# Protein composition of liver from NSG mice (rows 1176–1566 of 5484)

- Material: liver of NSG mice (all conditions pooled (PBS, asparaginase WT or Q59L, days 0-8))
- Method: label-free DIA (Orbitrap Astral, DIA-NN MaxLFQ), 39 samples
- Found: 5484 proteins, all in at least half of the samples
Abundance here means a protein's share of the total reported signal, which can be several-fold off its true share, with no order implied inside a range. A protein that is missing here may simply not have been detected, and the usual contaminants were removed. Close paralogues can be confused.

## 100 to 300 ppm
Acetoacetyl-CoA synthetase (Aacs); Kynurenine/alpha-aminoadipate aminotransferase, mitochondrial (Aadat); 3-ketoacyl-CoA thiolase B, peroxisomal (Acaa1b); Acyl-coenzyme A synthetase ACSM3, mitochondrial (Acsm3); Afadin (Afdn); AHNAK nucleoprotein (Ahnak); Adenylate kinase 4, mitochondrial (Ak4); Annexin A11 (Anxa11); Annexin A2 (Anxa2); Annexin A3 (Anxa3); AP-2 complex subunit mu (Ap2m1); Apolipoprotein B-100 (Apob); Apolipoprotein C-I (Apoc1); ADP-ribosylation factor 6 (Arf6); ADP-ribosylation factor-like protein 3 (Arl3); ATP synthase F(0) complex subunit k, mitochondrial (Atp5mk); V-type proton ATPase subunit B, brain isoform (Atp6v1b2); Methylglutaconyl-CoA hydratase, mitochondrial (Auh).
Bleomycin hydrolase (Blmh); Biliverdin reductase A (Blvra); eIF5-mimic protein 2 (Bzw1); CD2-associated protein (Cd2ap); Carboxylic ester hydrolase (Ces1b); Carboxylesterase 1E (Ces1e); Clustered mitochondria protein homolog (Cluh); Cullin-4A (Cul4a); Cytochrome P450 2B10 (Cyp2b10); D-2-hydroxyglutarate dehydrogenase, mitochondrial (D2hgdh); Small ribosomal subunit protein mS29 (Dap3); ATP-dependent RNA helicase DDX1 (Ddx1); ATP-dependent RNA helicase DDX19A (Ddx19a); ATP-dependent RNA helicase DDX3X (Ddx3x); Derlin-1 (Derl1); Desmin (Des); DnaJ homolog subfamily C member 16 (Dnajc16); Dynamin-2 (Dnm2).
Dynein light chain roadblock-type 1 (Dynlrb1); Eukaryotic translation initiation factor 1A, X-chromosomal (Eif1ax); Eukaryotic translation initiation factor 5B (Eif5b); Epidermal growth factor receptor kinase substrate 8-like protein 2 (Eps8l2); Fatty acid-binding protein, intestinal (Fabp2); Ferrochelatase, mitochondrial (Fech); Guanidinoacetate N-methyltransferase (Gamt); GRIP and coiled-coil domain-containing protein 2 (Gcc2); Hexokinase-4 (Gck); Glucokinase regulatory protein (Gckr); Rab GDP dissociation inhibitor alpha (Gdi1); Glucose-induced degradation protein 8 homolog (Gid8); Gap junction beta-1 protein (Gjb1); Guanine nucleotide-binding protein G(s) subunit alpha isoforms XLas (Gnas); Glucosamine 6-phosphate N-acetyltransferase (Gnpnat1); Golgin B1 (Golgb1); Glycerol-3-phosphate dehydrogenase 1-like protein (Gpd1l); Glutathione S-transferase Mu 5 (Gstm5).
L-gulonolactone oxidase (Gulo); Beta-glucuronidase (Gusb); Histone H3.3C (H3-5/H3c1/H3c2/…); Haloacid dehalogenase-like hydrolase domain-containing 5 (Hdhd5); Very-long-chain 3-oxoacyl-CoA reductase (Hsd17b12); Estradiol 17-beta-dehydrogenase 2 (Hsd17b2); Serine protease HTRA2, mitochondrial (Htra2); Putative hydroxypyruvate isomerase (Hyi); Intercellular adhesion molecule 1 (Icam1); Insulin-degrading enzyme (Ide); Isochorismatase domain-containing protein 1 (Isoc1); Integrin beta-1 (Itgb1); Inter-alpha-trypsin inhibitor heavy chain H1 (Itih1); Inter-alpha-trypsin inhibitor heavy chain H2 (Itih2); Inter-alpha-trypsin inhibitor heavy chain H3 (Itih3); Inosine triphosphate pyrophosphatase (Itpa); KH domain-containing, RNA-binding, signal transduction-associated protein 1 (Khdrbs1); Lysosome-associated membrane glycoprotein 1 (Lamp1).
La-related protein 1 (Larp1); Lipoma-preferred partner homolog (Lpp); U6 snRNA-associated Sm-like protein LSm8 (Lsm8); Dual specificity mitogen-activated protein kinase kinase 2 (Map2k2); Malignant T-cell-amplified sequence 1 (Mcts1); LRP chaperone MESD (Mesd); Metaxin-1 (Mtx1); Unconventional myosin-Ib (Myo1b); Gamma-soluble NSF attachment protein (Napg); NAD(P)H-hydrate epimerase (Naxe); Ncbp2 antisense 2 (head to head) (Ncbp2as2); NADH dehydrogenase [ubiquinone] 1 alpha subcomplex subunit 12 (Ndufa12); NADH dehydrogenase [ubiquinone] iron-sulfur protein 5 (Ndufs5); NADH dehydrogenase [ubiquinone] iron-sulfur protein 7, mitochondrial (Ndufs7); N-myc-interactor (Nmi); Nucleolar and coiled-body phosphoprotein 1 (Nolc1); Probable aminopeptidase NPEPL1 (Npepl1); Bis(5'-nucleosyl)-tetraphosphatase [asymmetrical] (Nudt2).
Platelet-activating factor acetylhydrolase IB subunit beta (Pafah1b1); Bifunctional phosphoribosylaminoimidazole carboxylase/phosphoribosylaminoimidazole succinocarboxamide synthetase (Paics); PEST proteolytic signal-containing nuclear protein (Pcnp); 2',5'-phosphodiesterase 12 (Pde12); Peroxisomal biogenesis factor 39 (Pex39); Prefoldin subunit 1 (Pfdn1); Polymeric immunoglobulin receptor (Pigr); 5'-3' exonuclease PLD3 (Pld3); Mitochondrial-processing peptidase subunit alpha (Pmpca); Polymerase delta-interacting protein 2 (Poldip2); Protein phosphatase 1 regulatory subunit 7 (Ppp1r7); Guanine nucleotide-exchange factor SEC12 (Preb); Prolyl endopeptidase (Prep); Proline dehydrogenase 1, mitochondrial (Prodh); Ribose-phosphate pyrophosphokinase 2 (Prps2); 26S proteasome non-ATPase regulatory subunit 5 (Psmd5); Proteasome inhibitor PI31 subunit (Psmf1); Serine/threonine-protein phosphatase 2A activator (Ptpa).
Poly(U)-binding-splicing factor PUF60 (Puf60); Partner of Y14 and mago (Pym1); Ras-related protein Rab-14 (Rab14); Ras-related protein Rab-2A (Rab2a); Ras-related protein Rab-6A (Rab6a); Ras-related protein Rap-1b (Rap1b); Arginine--tRNA ligase, cytoplasmic (Rars1); RNA-binding protein 8A (Rbm8a); RNA-binding protein with multiple splicing (Rbpms); RNA-binding protein with multiple splicing 2 (Rbpms2); Oligoribonuclease, mitochondrial (Rexo2); Aminopeptidase B (Rnpep); Large ribosomal subunit protein eL20 (Rpl18a); Ras suppressor protein 1 (Rsu1); RNA-splicing ligase RtcB homolog (Rtcb); RNA transcription, translation and transport factor protein (RTRAF); SAP30-binding protein (Sap30bp); Ribosome maturation protein SBDS (Sbds).
Retinoid-inducible serine carboxypeptidase (Scpep1); Protein SEC13 homolog (Sec13); Translocation protein SEC63 homolog (Sec63); Selenide, water dikinase 1 (Sephs1); Septin-7 (Septin7); Plasma protease C1 inhibitor (Serping1); Splicing factor 3A subunit 1 (Sf3a1); Endophilin-A2 (Sh3gl1); Shootin-1 (Shtn1); Predicted gene, EG434674 (Slc22a28); Mitochondrial dicarboxylate carrier (Slc25a10); Mitochondrial carnitine/acylcarnitine carrier protein (Slc25a20); U5 small nuclear ribonucleoprotein 200 kDa helicase (Snrnp200); U2 small nuclear ribonucleoprotein A' (Snrpa1); Small nuclear ribonucleoprotein E (Snrpe); NHP2-like protein 1 (Snu13); Sorting nexin-5 (Snx5); Sorbin and SH3 domain-containing protein 1 (Sorbs1).
Signal recognition particle subunit SRP68 (Srp68); Serine/arginine-rich splicing factor 10 (Srsf10); Serine/arginine-rich splicing factor 5 (Srsf5); Lupus La protein homolog (Ssb); Double-stranded RNA-binding protein Staufen homolog 1 (Stau1); Sulfotransferase 1 family member D1 (Sult1d1); Translational activator of cytochrome c oxidase 1 (Taco1); Tubulin-specific chaperone A (Tbca); Tubulin-folding cofactor B (Tbcb); Very-long-chain enoyl-CoA reductase (Tecr); Mitochondrial import inner membrane translocase subunit TIM44 (Timm44); Thioredoxin-related transmembrane protein 2 (Tmx2); Translin (Tsn); Tubulin--tyrosine ligase-like protein 12 (Ttll12); Thioredoxin domain-containing protein 12 (Txndc12); Ubiquitin carboxyl-terminal hydrolase isozyme L3 (Uchl3); E3 UFM1-protein ligase 1 (Ufl1); UDP-glucuronosyltransferase (Ugt2b35).
UDP-glucuronosyltransferase 3A2 (Ugt3a2); General vesicular transport factor p115 (Uso1); Tyrosine--tRNA ligase, cytoplasmic (Yars1).

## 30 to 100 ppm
APOBEC1 complementation factor (A1cf); ATP-binding cassette sub-family A member 6 (Abca6); sn-1-specific diacylglycerol lipase ABHD11 (Abhd11); Isobutyryl-CoA dehydrogenase, mitochondrial (Acad8); Apoptotic chromatin condensation inducer in the nucleus (Acin1); Tartrate-resistant acid phosphatase type 5 (Acp5); Alpha-centractin (Actr1a); Adenosine deaminase (Ada); Mitochondrial inner membrane m-AAA protease component AFG3L2 (Afg3l2); Aldehyde dehydrogenase family 16 member A1 (Aldh16a1); THO complex subunit 4 (Alyref); Aminomethyltransferase, mitochondrial (Amt); Ankyrin-2 (Ank2); Diamine oxidase [copper-containing] (Aoc1); Adipocyte plasma membrane-associated protein (Apmap); MICOS complex subunit Mic27 (Apool); Actin-related protein 2/3 complex subunit 1B (Arpc1b); Actin-related protein 2/3 complex subunit 3 (Arpc3); Arylsulfatase B (Arsb); Acid ceramidase (Asah1); Tether containing UBX domain for GLUT4 (Aspscr1); ATPase family AAA domain-containing protein 3A (Atad3a); Ubiquitin-like-conjugating enzyme ATG3 (Atg3); V-type proton ATPase subunit d 1 (Atp6v0d1); V-type proton ATPase catalytic subunit A (Atp6v1a); V-type proton ATPase subunit F (Atp6v1f); B-cell receptor-associated protein 31 (Bcap31); Bcl-2-like protein 1 (Bcl2l1); Myc box-dependent-interacting protein 1 (Bin1).
BolA-like protein 2 (Bola2); Multifunctional protein CAD (Cad); Caveolae-associated protein 2 (Cavin2); Chitinase-like protein 3 (Chil3); Charged multivesicular body protein 3 (Chmp3); Charged multivesicular body protein 4b (Chmp4b); Anamorsin (Ciapin1); Chloride intracellular channel protein 4 (Clic4); Calmin (Clmn); Methylosome subunit pICln (Clns1a); Cytochrome c oxidase assembly factor 3 homolog, mitochondrial (Coa3); COP9 signalosome complex subunit 4 (Cops4); Coronin-1C (Coro1c); Peroxisomal carnitine O-octanoyltransferase (Crot); Lambda-crystallin homolog (Cryl1); Casein kinase II subunit alpha (Csnk2a1); Catenin beta-1 (Ctnnb1); Beta-catenin-like protein 1 (Ctnnbl1); Cytochrome P450 2A12 (Cyp2a12); Cytochrome P450 2J5 (Cyp2j5); Probable ATP-dependent RNA helicase DDX49 (Ddx49); Probable ATP-dependent RNA helicase DDX6 (Ddx6); Density-regulated protein (Denr); Deoxyribose-phosphate aldolase (Dera); D-glutamate cyclase, mitochondrial (Dglucy); ATP-dependent RNA helicase A (Dhx9); D-aminoacyl-tRNA deacylase 1 (Dtd1); Delta(3,5)-Delta(2,4)-dienoyl-CoA isomerase, mitochondrial (Ech1); Eukaryotic translation initiation factor 3 subunit D (Eif3d).
Eukaryotic initiation factor 4A-III (Eif4a3); ER membrane protein complex subunit 2 (Emc2); Glutamyl aminopeptidase (Enpep); Epiplakin (Eppk1); Endoplasmic reticulum aminopeptidase 1 (Erap1); ELKS/Rab6-interacting/CAST family member 1 (Erc1); Erlin-2 (Erlin2); Eukaryotic peptide chain release factor subunit 1 (Etf1); Exocyst complex component 5 (Exoc5); Fatty-acid amide hydrolase 1 (Faah); Constitutive coactivator of PPAR-gamma-like protein 1 (FAM120A); Phenylalanine--tRNA ligase alpha subunit (Farsa); NADPH:adrenodoxin oxidoreductase, mitochondrial (Fdxr); Mitochondrial fission 1 protein (Fis1); RNA-binding protein FXR1 (Fxr1); Ras GTPase-activating protein-binding protein 2 (G3bp2); Lysosomal alpha-glucosidase (Gaa); Large ribosomal subunit protein mL64 (Gadd45gip1); H/ACA ribonucleoprotein complex subunit 1 (Gar1); 2-amino-3-ketobutyrate coenzyme A ligase, mitochondrial (Gcat); ATPase GET3 (Get3); GDP-L-fucose synthase (Gfus); GTPase IMAP family member 4 (Gimap4); Glutaredoxin-related protein 5, mitochondrial (Glrx5); Dihydroxyacetone phosphate acyltransferase (Gnpat); Glucosamine-6-phosphate deaminase 1 (Gnpda1); Golgin subfamily A member 3 (Golga3); Golgi integral membrane protein 4 (Golim4); Golgi-associated PDZ and coiled-coil motif-containing protein (Gopc).
Glutathione peroxidase 3 (Gpx3); Gelsolin (Gsn); Glutathione S-transferase Mu 7 (Gstm7); Glycogen [starch] synthase, liver (Gys2); Hepatoma-derived growth factor-related protein 2 (Hdgfl2); Signal peptide peptidase (Hm13); High mobility group nucleosome-binding domain-containing protein 5 (Hmgn5); Heterogeneous nuclear ribonucleoprotein A/B (Hnrnpab); Heterogeneous nuclear ribonucleoprotein L (Hnrnpl); Heterochromatin protein 1-binding protein 3 (Hp1bp3); Estradiol 17-beta-dehydrogenase 11 (Hsd17b11); 17-beta-hydroxysteroid dehydrogenase type 6 (Hsd17b6); Heat shock 70 kDa protein 13 (Hspa13); Heat shock protein beta-8 (Hspb8); Isocitrate dehydrogenase [NAD] subunit, mitochondrial (Idh3b); Inosine-5'-monophosphate dehydrogenase 2 (Impdh2); Integrin alpha-IIb (Itga2b); Jupiter microtubule associated homolog 2 (Jpt2); Lysine--tRNA ligase (Kars1); Importin subunit beta-1 (Kpnb1); Krev interaction trapped protein 1 (Krit1); Keratin, type I cytoskeletal 19 (Krt19); La ribonucleoprotein 1B (Larp1b); La-related protein 4B (Larp4b); Lipid droplet-associated hydrolase (Ldah); Lysophospholipase-like protein 1 (Lyplal1); Mannosyl-oligosaccharide 1,2-alpha-mannosidase IA (Man1a1); Alpha-mannosidase 2 (Man2a1); Amine oxidase [flavin-containing] A (Maoa).
Microtubule-associated protein RP/EB family member 1 (Mapre1); MARCKS-related protein (Marcksl1); S-adenosylmethionine synthase isoform type-2 (Mat2a); Matrin-3 (Matr3); Adenylyltransferase and sulfurtransferase MOCS3 (Mocs3); Putative helicase MOV-10 (Mov10); 55 kDa erythrocyte membrane protein (Mpp1); Large ribosomal subunit protein uL15m (Mrpl15); Large ribosomal subunit protein mL41 (Mrpl41); Large ribosomal subunit protein mL50 (Mrpl50); Small ribosomal subunit protein bS1m (Mrps28); Mitochondrial fission regulator 1 (Mtfr1); 5-formyltetrahydrofolate cyclo-ligase (Mthfsl); Myotrophin (Mtpn); Unconventional myosin-Ic (Myo1c); Myogenesis-regulating glycosidase (Myorg); Alpha-N-acetylgalactosaminidase (Naga); Alpha-N-acetylglucosaminidase (Naglu); Nicotinate phosphoribosyltransferase (Naprt); Asparagine--tRNA ligase, cytoplasmic (Nars1); ATP-dependent (S)-NAD(P)H-hydrate dehydratase (Naxd); NADH dehydrogenase [ubiquinone] 1 alpha subcomplex subunit 11 (Ndufa11); NADH dehydrogenase [ubiquinone] 1 alpha subcomplex assembly factor 2 (Ndufaf2); NHL repeat-containing protein 3 (Nhlrc3); NKAP domain containing 1 (Nkapd1); BOS complex subunit NOMO1 (Nomo1); Nucleolar protein 58 (Nop58); Vesicle-fusing ATPase (Nsf); NAD-capped RNA hydrolase NUDT12 (Nudt12).
Nuclear pore complex protein Nup93 (Nup93); Dynamin-like GTPase OPA1, mitochondrial (Opa1); Osteoclast-stimulating factor 1 (Ostf1); Polyadenylate-binding protein (Pabpc4); Protein kinase C and casein kinase II substrate protein 3 (Pacsin3); Palladin (Palld); Paralemmin-1 (Palm); Palmdelphin (Palmd); Protein PALS2 (Pals2); Protocadherin 1 (Pcdh1); Choline-phosphate cytidylyltransferase A (Pcyt1a); Programmed cell death 6-interacting protein (Pdcd6ip); PIH1 domain-containing protein 1 (Pih1d1); Phospholipase A-2-activating protein (Plaa); Phospholipase B-like 1 (Plbd1); Protein phosphatase 1A (Ppm1a); Serine/threonine-protein phosphatase PP1-beta catalytic subunit (Ppp1cb); Polyglutamine-binding protein 1 (Pqbp1); Protein PRRC2A (Prrc2a); Prosaposin (Psap); 26S proteasome regulatory subunit 10B (Psmc6); 26S proteasome non-ATPase regulatory subunit 6 (Psmd6); 26S proteasome non-ATPase regulatory subunit 8 (Psmd8); Prostaglandin reductase 2 (Ptgr2); Receptor-type tyrosine-protein phosphatase gamma (Ptprg); Peroxisomal membrane protein 2 (Pxmp2); Glutamine--tRNA ligase (Qars1); Ras-related protein Rab-18 (Rab18); Ras-related protein Rab-5B (Rab5b).
Ras-related protein Rab-9A (Rab9a); UV excision repair protein RAD23 homolog A (Rad23a); Ran GTPase-activating protein 1 (Rangap1); Serine hydrolase RBBP9 (Rbbp9); RNA-binding protein 10 (Rbm10); RNA-binding protein 14 (Rbm14); Splicing factor 45 (Rbm17); RNA-binding protein 25 (Rbm25); Retinol-binding protein 1 (Rbp1); Regulator of microtubule dynamics protein 2 (Rmdn2); RuvB-like 2 (Ruvbl2); Sec1 family domain-containing protein 1 (Scfd1); Secernin-2 (Scrn2); Secernin-3 (Scrn3); Alpha-2-antiplasmin (Serpinf2); Splicing factor 3B subunit 3 (Sf3b3); Electrogenic aspartate/glutamate antiporter SLC25A12, mitochondrial (Slc25a12); Mitochondrial 2-oxodicarboxylate carrier (Slc25a21); Band 3 anion transport protein (Slc4a1); Solute carrier organic anion transporter family member 1A1 (Slco1a1); Survival of motor neuron-related-splicing factor 30 (Smndc1); Beta-1-syntrophin (Sntb1); Sorting nexin-6 (Snx6); Steroid receptor RNA activator 1 (Sra1); Spermidine synthase (Srm); Signal recognition particle subunit SRP72 (Srp72); Serine-threonine kinase receptor-associated protein (Strap); Sulfotransferase 1B1 (Sult1b1); Tryptophan 2,3-dioxygenase (Tdo2).
L-threonine aldolase (Tha1); Thiamine-triphosphatase (Thtpa); Tight junction protein 2 (Tjp2); Transmembrane 9 superfamily member 1 (Tm9sf1); Transmembrane 9 superfamily member 4 (Tm9sf4); Transmembrane emp24 domain-containing protein 10 (Tmed10); Transmembrane emp24 domain-containing protein 9 (Tmed9); Transmembrane protein 126A (Tmem126a); Mitochondrial import receptor subunit TOM70 (Tomm70); Thiamine pyrophosphokinase 1 (Tpk1); Nucleoprotein TPR (Tpr); Splicing factor U2AF 65 kDa subunit (U2af2); Ubiquitin-associated protein 2-like (Ubap2l); Uroporphyrinogen decarboxylase (Urod); Ubiquitin carboxyl-terminal hydrolase 10 (Usp10); Vesicle-associated membrane protein-associated protein B (Vapb); Valine--tRNA ligase (Vars1); Vacuolar protein-sorting-associated protein 25 (Vps25); Actin-binding protein WASF2 (Wasf2); WASH complex subunit 2 (Washc2); Ribosome biogenesis protein WDR12 (Wdr12); X-ray repair cross-complementing protein 6 (Xrcc6); Zyxin (Zyx).